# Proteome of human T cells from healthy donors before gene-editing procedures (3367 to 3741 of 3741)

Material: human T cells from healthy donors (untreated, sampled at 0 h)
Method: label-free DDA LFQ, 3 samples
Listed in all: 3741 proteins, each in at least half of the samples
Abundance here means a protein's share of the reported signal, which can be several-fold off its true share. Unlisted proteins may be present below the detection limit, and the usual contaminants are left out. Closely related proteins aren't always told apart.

3367. PON1 [P27169]  4.2 ppm, detected in 2 of 3
3368. ELL [P55199]  4.2 ppm
3369. NT5C [Q8TCD5]  4.2 ppm, detected in 2 of 3
3370. DMAP1 [Q9NPF5]  4.2 ppm, detected in 2 of 3
3371. PDF [Q9HBH1]  4.2 ppm
3372. VAC14 [Q08AM6]  4.2 ppm, detected in 2 of 3
3373. H1-1 [Q02539]  4.2 ppm, detected in 2 of 3
3374. HVCN1 [Q96D96]  4.2 ppm, detected in 2 of 3
3375. ST3GAL1 [Q11201]  4.2 ppm
3376. INPP4A [Q96PE3]  4.2 ppm, detected in 2 of 3
3377. RANBP9 [Q96S59]  4.2 ppm, detected in 2 of 3
3378. GET4 [Q7L5D6]  4.2 ppm
3379. PAG1 [Q9NWQ8]  4.2 ppm, detected in 2 of 3
3380. HMG20A [Q9NP66]  4.2 ppm, detected in 2 of 3
3381. PM20D2 [Q8IYS1]  4.2 ppm
3382. COG7 [P83436]  4.2 ppm
3383. CDC123 [O75794]  4.1 ppm, detected in 2 of 3
3384. MRPL53 [Q96EL3]  4.1 ppm, detected in 2 of 3
3385. SP1 [P08047]  4.1 ppm
3386. NCAPG2 [Q86XI2]  4.1 ppm
3387. NDC1 [Q9BTX1]  4.1 ppm, detected in 2 of 3
3388. NMT2 [O60551]  4.1 ppm, detected in 2 of 3
3389. VTI1A [Q96AJ9]  4.1 ppm
3390. PHF3 [Q92576]  4.1 ppm, detected in 2 of 3
3391. TATDN1 [Q6P1N9]  4.1 ppm, detected in 2 of 3
3392. GGA1 [Q9UJY5]  4 ppm, detected in 2 of 3
3393. UBE2F [Q969M7]  4 ppm
3394. ATPAF1 [Q5TC12]  4 ppm
3395. OCC1 [Q8TAD7]  4 ppm, detected in 2 of 3
3396. ZNF24 [P17028]  4 ppm
3397. LPP [Q93052]  3.9 ppm, detected in 2 of 3
3398. SEL1L [Q9UBV2]  3.9 ppm, detected in 2 of 3
3399. MAP2K4 [P45985]  3.9 ppm, detected in 2 of 3
3400. ELP1 [O95163]  3.9 ppm, detected in 2 of 3
3401. HTT [P42858]  3.9 ppm, detected in 2 of 3
3402. TXLNG [Q9NUQ3]  3.9 ppm, detected in 2 of 3
3403. DFFA [O00273]  3.9 ppm
3404. MRPS24 [Q96EL2]  3.9 ppm, detected in 2 of 3
3405. OBSCN [Q5VST9]  3.9 ppm, detected in 2 of 3
3406. DAXX [Q9UER7]  3.9 ppm, detected in 2 of 3
3407. MRPL32 [Q9BYC8]  3.9 ppm
3408. DNAJC5 [Q9H3Z4]  3.9 ppm, detected in 2 of 3
3409. ZNF787 [Q6DD87]  3.9 ppm, detected in 2 of 3
3410. MRPL48 [Q96GC5]  3.9 ppm
3411. THNSL1 [Q8IYQ7]  3.8 ppm
3412. RASA3 [Q14644]  3.8 ppm
3413. SNX17 [Q15036]  3.8 ppm, detected in 2 of 3
3414. SIRPG [Q9P1W8]  3.8 ppm
3415. FAM91A1 [Q658Y4]  3.8 ppm
3416. CARS2 [Q9HA77]  3.8 ppm, detected in 2 of 3
3417. LXN [Q9BS40]  3.8 ppm
3418. SEC16A [O15027]  3.8 ppm, detected in 2 of 3
3419. CRK [P46108]  3.8 ppm
3420. BTN3A3/BTN3A2/BTN3A1 [O00478]  3.8 ppm
3421. WIZ [O95785]  3.8 ppm
3422. VKORC1L1 [Q8N0U8]  3.8 ppm, detected in 2 of 3
3423. ASCC3 [Q8N3C0]  3.8 ppm
3424. CEP170 [Q5SW79]  3.7 ppm, detected in 2 of 3
3425. GPATCH11 [Q8N954]  3.7 ppm
3426. ERCC3 [P19447]  3.7 ppm
3427. HSPE1-MOB4 [S4R3N1]  3.7 ppm
3428. PSTPIP2 [Q9H939]  3.7 ppm, detected in 2 of 3
3429. IL32 [P24001]  3.7 ppm, detected in 2 of 3
3430. PRIM1 [P49642]  3.7 ppm, detected in 2 of 3
3431. KCMF1 [Q9P0J7]  3.7 ppm, detected in 2 of 3
3432. EIF4EBP2 [Q13542]  3.7 ppm, detected in 2 of 3
3433. SORL1 [Q92673]  3.7 ppm
3434. TRIM38 [O00635]  3.7 ppm, detected in 2 of 3
3435. PCBD1 [P61457]  3.7 ppm, detected in 2 of 3
3436. CHID1 [Q9BWS9]  3.7 ppm
3437. TMEM11 [P17152]  3.7 ppm, detected in 2 of 3
3438. CUL5 [Q93034]  3.7 ppm
3439. MIDEAS [Q6PJG2]  3.7 ppm
3440. DICER1 [Q9UPY3]  3.7 ppm, detected in 2 of 3
3441. CCNL1 [Q9UK58]  3.6 ppm, detected in 2 of 3
3442. CNOT7 [Q9UIV1]  3.6 ppm, detected in 2 of 3
3443. CGAS [Q8N884]  3.6 ppm
3444. MICAL1 [Q8TDZ2]  3.6 ppm, detected in 2 of 3
3445. BCKDHB [P21953]  3.6 ppm
3446. GGA3 [Q9NZ52]  3.6 ppm
3447. INTS1 [Q8N201]  3.6 ppm, detected in 2 of 3
3448. ITM2B [Q9Y287]  3.6 ppm, detected in 2 of 3
3449. USP4 [Q13107]  3.6 ppm, detected in 2 of 3
3450. PIGT [Q969N2]  3.6 ppm, detected in 2 of 3
3451. COMMD2 [Q86X83]  3.6 ppm
3452. POLR2D [O15514]  3.6 ppm
3453. CARD11 [Q9BXL7]  3.6 ppm
3454. EXOSC1 [Q9Y3B2]  3.5 ppm
3455. UBE2A [P49459]  3.5 ppm, detected in 2 of 3
3456. PPP1R16B [Q96T49]  3.5 ppm
3457. TAF6 [P49848]  3.5 ppm, detected in 2 of 3
3458. POMP [Q9Y244]  3.5 ppm
3459. MBP [P02686]  3.5 ppm, detected in 2 of 3
3460. STARD7 [Q9NQZ5]  3.5 ppm
3461. GTF3C2 [Q8WUA4]  3.5 ppm
3462. MRPL16 [Q9NX20]  3.5 ppm, detected in 2 of 3
3463. YARS2 [Q9Y2Z4]  3.5 ppm, detected in 2 of 3
3464. CASP6 [P55212]  3.5 ppm
3465. ACSL5 [Q9ULC5]  3.5 ppm, detected in 2 of 3
3466. TTF1 [Q15361]  3.5 ppm, detected in 2 of 3
3467. GALNT7 [Q86SF2]  3.5 ppm
3468. VPS16 [Q9H269]  3.4 ppm, detected in 2 of 3
3469. MMP24OS [A0A0U1RRL7]  3.4 ppm, detected in 2 of 3
3470. LDLR [P01130]  3.4 ppm
3471. SMARCAD1 [Q9H4L7]  3.4 ppm
3472. MRPL41 [Q8IXM3]  3.4 ppm, detected in 2 of 3
3473. SERPINF1 [P36955]  3.4 ppm, detected in 2 of 3
3474. INPP5K [Q9BT40]  3.4 ppm
3475. CD37 [P11049]  3.4 ppm, detected in 2 of 3
3476. ELOA [Q14241]  3.4 ppm, detected in 2 of 3
3477. TREX1 [Q9NSU2]  3.4 ppm, detected in 2 of 3
3478. AGPAT3 [Q9NRZ7]  3.4 ppm, detected in 2 of 3
3479. GPX4 [P36969]  3.3 ppm, detected in 2 of 3
3480. A0A1W2PNV4 (Actin-related protein 2/3 complex subunit 1A)  3.3 ppm, detected in 2 of 3
3481. DPY19L1 [Q2PZI1]  3.3 ppm, detected in 2 of 3
3482. MRPL55 [Q7Z7F7]  3.3 ppm, detected in 2 of 3
3483. ZFP91 [Q96JP5]  3.3 ppm, detected in 2 of 3
3484. RAB39B [Q96DA2]  3.3 ppm, detected in 2 of 3
3485. TRIM33 [Q9UPN9]  3.3 ppm, detected in 2 of 3
3486. TNFAIP8L2 [Q6P589]  3.3 ppm
3487. GLE1 [Q53GS7]  3.3 ppm
3488. SNRNP27 [Q8WVK2]  3.3 ppm, detected in 2 of 3
3489. FECH [P22830]  3.3 ppm, detected in 2 of 3
3490. GM2A [P17900]  3.3 ppm, detected in 2 of 3
3491. SPAG5 [Q96R06]  3.3 ppm, detected in 2 of 3
3492. TMEM65 [Q6PI78]  3.3 ppm, detected in 2 of 3
3493. PKMYT1 [Q99640]  3.3 ppm
3494. PPM1B [O75688]  3.2 ppm, detected in 2 of 3
3495. MINK1 [Q8N4C8]  3.2 ppm, detected in 2 of 3
3496. DGKE [P52429]  3.2 ppm
3497. AGFG2 [O95081]  3.2 ppm
3498. SLX9 [Q9NSI2]  3.2 ppm
3499. POGLUT1 [Q8NBL1]  3.2 ppm, detected in 2 of 3
3500. CDC16 [Q13042]  3.2 ppm
3501. CDKAL1 [Q5VV42]  3.2 ppm
3502. REXO4 [Q9GZR2]  3.2 ppm, detected in 2 of 3
3503. IBA57 [Q5T440]  3.2 ppm, detected in 2 of 3
3504. PRKD2 [Q9BZL6]  3.2 ppm, detected in 2 of 3
3505. CLEC3B [P05452]  3.2 ppm
3506. NPC1 [O15118]  3.1 ppm, detected in 2 of 3
3507. CHEK1 [O14757]  3.1 ppm, detected in 2 of 3
3508. UBA7 [P41226]  3.1 ppm, detected in 2 of 3
3509. AAGAB [Q6PD74]  3.1 ppm
3510. GNA11 [P29992]  3.1 ppm, detected in 2 of 3
3511. MRFAP1 [Q9Y605]  3.1 ppm, detected in 2 of 3
3512. MAFK/MAFG/MAFF [O60675]  3.1 ppm, detected in 2 of 3
3513. EPS8L2 [Q9H6S3]  3.1 ppm
3514. ATP6V1D [Q9Y5K8]  3.1 ppm, detected in 2 of 3
3515. ELP2 [Q6IA86]  3.1 ppm, detected in 2 of 3
3516. CSNK1G2 [P78368]  3.1 ppm, detected in 2 of 3
3517. ATG5 [Q9H1Y0]  3.1 ppm
3518. ATRX [P46100]  3.1 ppm, detected in 2 of 3
3519. UBIAD1 [Q9Y5Z9]  3 ppm, detected in 2 of 3
3520. COMMD10 [Q9Y6G5]  3 ppm, detected in 2 of 3
3521. ARAP1 [Q96P48]  3 ppm, detected in 2 of 3
3522. BTLA [Q7Z6A9]  3 ppm, detected in 2 of 3
3523. NELFE [P18615]  3 ppm, detected in 2 of 3
3524. DLG1 [Q12959]  3 ppm, detected in 2 of 3
3525. MTCH1 [Q9NZJ7]  3 ppm, detected in 2 of 3
3526. MACROD1 [Q9BQ69]  3 ppm, detected in 2 of 3
3527. MITD1 [Q8WV92]  3 ppm, detected in 2 of 3
3528. TRIM56 [Q9BRZ2]  3 ppm, detected in 2 of 3
3529. ZFPL1 [O95159]  3 ppm, detected in 2 of 3
3530. TDRKH [Q9Y2W6]  3 ppm, detected in 2 of 3
3531. MRPS26 [Q9BYN8]  3 ppm
3532. MRPL18 [Q9H0U6]  3 ppm, detected in 2 of 3
3533. ORMDL1/ORMDL2 [Q9P0S3]  3 ppm, detected in 2 of 3
3534. BAZ2A [Q9UIF9]  3 ppm, detected in 2 of 3
3535. RASA2 [Q15283]  3 ppm, detected in 2 of 3
3536. CD70 [P32970]  3 ppm, detected in 2 of 3
3537. PRPF39 [Q86UA1]  3 ppm
3538. HAUS6 [Q7Z4H7]  3 ppm, detected in 2 of 3
3539. CASP4 [P49662]  3 ppm, detected in 2 of 3
3540. CIT [O14578]  3 ppm, detected in 2 of 3
3541. PPTC7 [Q8NI37]  2.9 ppm, detected in 2 of 3
3542. APOOL [Q6UXV4]  2.9 ppm, detected in 2 of 3
3543. ACSF3 [Q4G176]  2.9 ppm, detected in 2 of 3
3544. KIF3B [O15066]  2.9 ppm
3545. CLYBL [Q8N0X4]  2.9 ppm, detected in 2 of 3
3546. BAG4 [O95429]  2.9 ppm, detected in 2 of 3
3547. VWA8 [A3KMH1]  2.9 ppm, detected in 2 of 3
3548. EP300 [Q09472]  2.9 ppm, detected in 2 of 3
3549. DCAF1 [Q9Y4B6]  2.8 ppm, detected in 2 of 3
3550. PALS2 [Q9NZW5]  2.8 ppm, detected in 2 of 3
3551. PTPRA [P18433]  2.8 ppm, detected in 2 of 3
3552. PPP2R5E [Q16537]  2.8 ppm
3553. C5orf22 [Q49AR2]  2.8 ppm
3554. CCDC137 [Q6PK04]  2.8 ppm, detected in 2 of 3
3555. IVD [P26440]  2.8 ppm
3556. DSN1 [Q9H410]  2.8 ppm, detected in 2 of 3
3557. PUS7 [Q96PZ0]  2.8 ppm, detected in 2 of 3
3558. PCIF1 [Q9H4Z3]  2.8 ppm
3559. EPN1/EPN3 [Q9Y6I3]  2.8 ppm, detected in 2 of 3
3560. FKBP15 [Q5T1M5]  2.8 ppm, detected in 2 of 3
3561. ZNF593 [O00488]  2.8 ppm, detected in 2 of 3
3562. FADD [Q13158]  2.7 ppm, detected in 2 of 3
3563. DMAC2L [Q99766]  2.7 ppm, detected in 2 of 3
3564. UBASH3A [P57075]  2.7 ppm, detected in 2 of 3
3565. ABHD16A [O95870]  2.7 ppm, detected in 2 of 3
3566. NUDT16L1 [Q9BRJ7]  2.7 ppm
3567. UBE3C [Q15386]  2.7 ppm, detected in 2 of 3
3568. NFATC1 [O95644]  2.7 ppm, detected in 2 of 3
3569. TSC22D4 [Q9Y3Q8]  2.7 ppm, detected in 2 of 3
3570. MARCKS [P29966]  2.7 ppm, detected in 2 of 3
3571. ABCB10 [Q9NRK6]  2.7 ppm, detected in 2 of 3
3572. SIKE1 [Q9BRV8]  2.6 ppm, detected in 2 of 3
3573. MTOR [P42345]  2.6 ppm
3574. SMYD5 [Q6GMV2]  2.6 ppm, detected in 2 of 3
3575. LPCAT1 [Q8NF37]  2.6 ppm, detected in 2 of 3
3576. TAB1 [Q15750]  2.6 ppm, detected in 2 of 3
3577. SCO2 [O43819]  2.6 ppm, detected in 2 of 3
3578. PPP4R1 [Q8TF05]  2.6 ppm, detected in 2 of 3
3579. APOBR [Q0VD83]  2.6 ppm, detected in 2 of 3
3580. WASHC2C/WASHC2A [Q9Y4E1]  2.6 ppm, detected in 2 of 3
3581. APIP [Q96GX9]  2.6 ppm, detected in 2 of 3
3582. COPS7A [Q9UBW8]  2.6 ppm, detected in 2 of 3
3583. SUN1 [O94901]  2.6 ppm
3584. ABCF3 [Q9NUQ8]  2.6 ppm, detected in 2 of 3
3585. PUM1 [Q14671]  2.6 ppm
3586. SUGP1 [Q8IWZ8]  2.6 ppm, detected in 2 of 3
3587. CHMP7 [Q8WUX9]  2.6 ppm, detected in 2 of 3
3588. SLAIN2 [Q9P270]  2.6 ppm, detected in 2 of 3
3589. NFYA [P23511]  2.6 ppm, detected in 2 of 3
3590. ANAPC7 [Q9UJX3]  2.5 ppm, detected in 2 of 3
3591. GCSH [P23434]  2.5 ppm, detected in 2 of 3
3592. MEPCE [Q7L2J0]  2.5 ppm, detected in 2 of 3
3593. GNS [P15586]  2.5 ppm, detected in 2 of 3
3594. FTSJ1 [Q9UET6]  2.5 ppm, detected in 2 of 3
3595. HMCES [Q96FZ2]  2.5 ppm, detected in 2 of 3
3596. SEC24D [O94855]  2.5 ppm, detected in 2 of 3
3597. RHBDD2 [Q6NTF9]  2.5 ppm, detected in 2 of 3
3598. SHCBP1 [Q8NEM2]  2.5 ppm, detected in 2 of 3
3599. PSMG3 [Q9BT73]  2.5 ppm
3600. SLC5A6 [Q9Y289]  2.5 ppm, detected in 2 of 3
3601. ACBD5 [Q5T8D3]  2.5 ppm
3602. TIGAR [Q9NQ88]  2.5 ppm, detected in 2 of 3
3603. CACTIN [Q8WUQ7]  2.5 ppm, detected in 2 of 3
3604. HMGXB4 [Q9UGU5]  2.5 ppm
3605. CD83 [Q01151]  2.5 ppm, detected in 2 of 3
3606. SLC4A2 [P04920]  2.4 ppm, detected in 2 of 3
3607. CCM2 [Q9BSQ5]  2.4 ppm, detected in 2 of 3
3608. FUT8 [Q9BYC5]  2.4 ppm
3609. MRPS11 [P82912]  2.4 ppm, detected in 2 of 3
3610. SETD1A [O15047]  2.4 ppm, detected in 2 of 3
3611. GNPDA2 [Q8TDQ7]  2.4 ppm, detected in 2 of 3
3612. ARID2 [Q68CP9]  2.4 ppm, detected in 2 of 3
3613. ABR [Q12979]  2.4 ppm, detected in 2 of 3
3614. MYO1C [O00159]  2.4 ppm, detected in 2 of 3
3615. CEP55 [Q53EZ4]  2.4 ppm, detected in 2 of 3
3616. ABT1 [Q9ULW3]  2.4 ppm, detected in 2 of 3
3617. ATP1B1 [P05026]  2.4 ppm
3618. MICAL2 [O94851]  2.4 ppm, detected in 2 of 3
3619. USP19 [O94966]  2.4 ppm, detected in 2 of 3
3620. STK38 [Q15208]  2.4 ppm, detected in 2 of 3
3621. MCAT [Q8IVS2]  2.3 ppm, detected in 2 of 3
3622. MED23 [Q9ULK4]  2.3 ppm, detected in 2 of 3
3623. GOLM2 [Q6P4E1]  2.3 ppm, detected in 2 of 3
3624. AUH [Q13825]  2.3 ppm, detected in 2 of 3
3625. FAR1 [Q8WVX9]  2.3 ppm, detected in 2 of 3
3626. SPC25 [Q9HBM1]  2.3 ppm, detected in 2 of 3
3627. POLR1F [Q3B726]  2.3 ppm, detected in 2 of 3
3628. MTMR1 [Q13613]  2.3 ppm, detected in 2 of 3
3629. HACD2 [Q6Y1H2]  2.3 ppm, detected in 2 of 3
3630. ATP6V0A2 [Q9Y487]  2.3 ppm, detected in 2 of 3
3631. INTS6 [Q9UL03]  2.3 ppm
3632. GTF2E1 [P29083]  2.3 ppm, detected in 2 of 3
3633. STRIP1 [Q5VSL9]  2.3 ppm, detected in 2 of 3
3634. RDH10 [Q8IZV5]  2.2 ppm, detected in 2 of 3
3635. ZDHHC13 [Q8IUH4]  2.2 ppm, detected in 2 of 3
3636. SMN1 [Q16637]  2.2 ppm, detected in 2 of 3
3637. FIBP [O43427]  2.2 ppm, detected in 2 of 3
3638. TMEM222 [Q9H0R3]  2.2 ppm, detected in 2 of 3
3639. GTF2H4 [Q92759]  2.2 ppm, detected in 2 of 3
3640. MGAT2 [Q10469]  2.2 ppm, detected in 2 of 3
3641. PARL [Q9H300]  2.2 ppm, detected in 2 of 3
3642. MED21 [Q13503]  2.2 ppm, detected in 2 of 3
3643. MXRA7 [P84157]  2.2 ppm, detected in 2 of 3
3644. PI4K2A [Q9BTU6]  2.1 ppm, detected in 2 of 3
3645. PPM1F [P49593]  2.1 ppm
3646. GLA [P06280]  2.1 ppm, detected in 2 of 3
3647. BIRC6 [Q9NR09]  2.1 ppm, detected in 2 of 3
3648. IRF2BPL [Q9H1B7]  2.1 ppm, detected in 2 of 3
3649. RABEP1 [Q15276]  2.1 ppm, detected in 2 of 3
3650. AP1G2 [O75843]  2.1 ppm, detected in 2 of 3
3651. VPS36 [Q86VN1]  2.1 ppm, detected in 2 of 3
3652. NDUFB6 [O95139]  2 ppm, detected in 2 of 3
3653. NAAA [Q02083]  2 ppm, detected in 2 of 3
3654. SAP130 [Q9H0E3]  2 ppm, detected in 2 of 3
3655. INPP4B [O15327]  2 ppm, detected in 2 of 3
3656. CEP43 [O95684]  2 ppm, detected in 2 of 3
3657. HMMR [O75330]  2 ppm, detected in 2 of 3
3658. SRBD1 [Q8N5C6]  2 ppm, detected in 2 of 3
3659. ALDH7A1 [P49419]  2 ppm, detected in 2 of 3
3660. COMMD9 [Q9P000]  2 ppm, detected in 2 of 3
3661. NIF3L1 [Q9GZT8]  1.9 ppm, detected in 2 of 3
3662. COMMD4 [Q9H0A8]  1.9 ppm, detected in 2 of 3
3663. AARSD1 [Q9BTE6]  1.9 ppm, detected in 2 of 3
3664. C1GALT1C1 [Q96EU7]  1.9 ppm, detected in 2 of 3
3665. SCPEP1 [Q9HB40]  1.9 ppm, detected in 2 of 3
3666. HACL1 [Q9UJ83]  1.9 ppm, detected in 2 of 3
3667. BRAT1 [Q6PJG6]  1.9 ppm, detected in 2 of 3
3668. CCDC93 [Q567U6]  1.9 ppm, detected in 2 of 3
3669. UBE2O [Q9C0C9]  1.9 ppm, detected in 2 of 3
3670. METTL13 [Q8N6R0]  1.9 ppm, detected in 2 of 3
3671. MRPL21 [Q7Z2W9]  1.9 ppm, detected in 2 of 3
3672. PTP4A2/PTP4A1 [Q12974]  1.9 ppm, detected in 2 of 3
3673. XPO4 [Q9C0E2]  1.9 ppm, detected in 2 of 3
3674. RIPK1 [Q13546]  1.9 ppm, detected in 2 of 3
3675. HRAS [P01112]  1.9 ppm, detected in 2 of 3
3676. NDUFAF3 [Q9BU61]  1.8 ppm, detected in 2 of 3
3677. OASL [Q15646]  1.8 ppm, detected in 2 of 3
3678. SURF1 [Q15526]  1.8 ppm, detected in 2 of 3
3679. TBC1D2B [Q9UPU7]  1.8 ppm, detected in 2 of 3
3680. MAD1L1 [Q9Y6D9]  1.8 ppm, detected in 2 of 3
3681. ERVK3-1 [B3KNS4]  1.8 ppm, detected in 2 of 3
3682. TUBB4A [P04350]  1.8 ppm, detected in 2 of 3
3683. PRKACB [P22694]  1.8 ppm, detected in 2 of 3
3684. EGR2 [P11161]  1.8 ppm, detected in 2 of 3
3685. GLMN [Q92990]  1.8 ppm, detected in 2 of 3
3686. MAP4K2 [Q12851]  1.8 ppm, detected in 2 of 3
3687. PIM2 [Q9P1W9]  1.8 ppm, detected in 2 of 3
3688. VPS37B [Q9H9H4]  1.7 ppm, detected in 2 of 3
3689. COG8 [Q96MW5]  1.7 ppm, detected in 2 of 3
3690. MFGE8 [Q08431]  1.7 ppm, detected in 2 of 3
3691. KLF13 [Q9Y2Y9]  1.7 ppm, detected in 2 of 3
3692. GIPC1 [O14908]  1.7 ppm, detected in 2 of 3
3693. IFRD2 [Q12894]  1.7 ppm, detected in 2 of 3
3694. MNAT1 [P51948]  1.7 ppm
3695. NR4A3 [Q92570]  1.6 ppm, detected in 2 of 3
3696. RASGRP2 [Q7LDG7]  1.6 ppm, detected in 2 of 3
3697. RP2 [O75695]  1.6 ppm, detected in 2 of 3
3698. HIF1AN [Q9NWT6]  1.6 ppm, detected in 2 of 3
3699. RBM4B [Q9BQ04]  1.6 ppm, detected in 2 of 3
3700. RGS14 [O43566]  1.6 ppm, detected in 2 of 3
3701. VPS51 [Q9UID3]  1.6 ppm, detected in 2 of 3
3702. MPP1 [Q00013]  1.5 ppm, detected in 2 of 3
3703. SCFD2 [Q8WU76]  1.5 ppm, detected in 2 of 3
3704. RPTOR [Q8N122]  1.5 ppm, detected in 2 of 3
3705. LPCAT4 [Q643R3]  1.5 ppm, detected in 2 of 3
3706. NDUFAF7 [Q7L592]  1.5 ppm, detected in 2 of 3
3707. RPF1 [Q9H9Y2]  1.5 ppm, detected in 2 of 3
3708. ARL2 [P36404]  1.4 ppm, detected in 2 of 3
3709. TUBGCP4 [Q9UGJ1]  1.4 ppm, detected in 2 of 3
3710. TRMT61A [Q96FX7]  1.4 ppm, detected in 2 of 3
3711. CLEC2B [Q92478]  1.4 ppm, detected in 2 of 3
3712. EXOC7 [Q9UPT5]  1.4 ppm, detected in 2 of 3
3713. UBASH3B [Q8TF42]  1.4 ppm, detected in 2 of 3
3714. DDX60 [Q8IY21]  1.4 ppm, detected in 2 of 3
3715. DNAJC21 [Q5F1R6]  1.3 ppm, detected in 2 of 3
3716. SIRT5 [Q9NXA8]  1.3 ppm, detected in 2 of 3
3717. THEMIS2 [Q5TEJ8]  1.3 ppm, detected in 2 of 3
3718. ORC5 [O43913]  1.3 ppm, detected in 2 of 3
3719. AURKA [O14965]  1.3 ppm, detected in 2 of 3
3720. PTRH1 [Q86Y79]  1.3 ppm, detected in 2 of 3
3721. IKBKB [O14920]  1.2 ppm, detected in 2 of 3
3722. ALG10B/ALG10 [Q5I7T1]  1.2 ppm, detected in 2 of 3
3723. EIF1AX [P47813]  1.2 ppm, detected in 2 of 3
3724. DGAT1 [O75907]  1.2 ppm, detected in 2 of 3
3725. NMNAT1 [Q9HAN9]  1.2 ppm, detected in 2 of 3
3726. SCYL2 [Q6P3W7]  1.2 ppm, detected in 2 of 3
3727. YIPF3 [Q9GZM5]  1.2 ppm, detected in 2 of 3
3728. GRPEL2 [Q8TAA5]  1.2 ppm, detected in 2 of 3
3729. LGALS3BP [Q08380]  1.1 ppm, detected in 2 of 3
3730. ARHGEF18 [Q6ZSZ5]  1.1 ppm, detected in 2 of 3
3731. FADS2 [O95864]  1.1 ppm, detected in 2 of 3
3732. MYO1E [Q12965]  1.1 ppm, detected in 2 of 3
3733. SCARB2 [Q14108]  1.1 ppm, detected in 2 of 3
3734. TRIP11 [Q15643]  1.1 ppm, detected in 2 of 3
3735. SLC27A4 [Q6P1M0]  1.1 ppm, detected in 2 of 3
3736. RABGEF1 [Q9UJ41]  0.98 ppm, detected in 2 of 3
3737. TXNIP [Q9H3M7]  0.94 ppm, detected in 2 of 3
3738. SKA1 [Q96BD8]  0.85 ppm, detected in 2 of 3
3739. CCR4 [P51679]  0.8 ppm, detected in 2 of 3
3740. EZH2 [Q15910]  0.65 ppm, detected in 2 of 3
3741. DHRS7B [Q6IAN0]  0.54 ppm, detected in 2 of 3